**LOC100362453, Serine/threonine-protein phosphatase, Rattus norvegicus**

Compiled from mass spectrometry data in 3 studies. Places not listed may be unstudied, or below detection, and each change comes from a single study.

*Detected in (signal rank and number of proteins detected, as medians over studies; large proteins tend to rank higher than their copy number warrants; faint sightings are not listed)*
- R28 cells — #660 of 4200 (1 study)
- Sertoli cells — #2800 of 4400 (1 study)
- spermatids — #2800 of 4200 (1 study)

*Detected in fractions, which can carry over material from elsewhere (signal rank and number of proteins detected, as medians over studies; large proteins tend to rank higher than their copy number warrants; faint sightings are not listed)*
- L6 myoblasts, membranes — #1700 of 6200 (1 study)

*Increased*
- membrane-enriched fraction of rat L6 myoblast cell line differentiated into myotubes | 3 days of differentiation vs undifferentiated myoblasts | 1.6-fold (n=3)
- membrane-enriched fraction of rat L6 myoblast cell line differentiated into myotubes | 7-day myotubes vs undifferentiated myoblasts | 1.7-fold (n=3)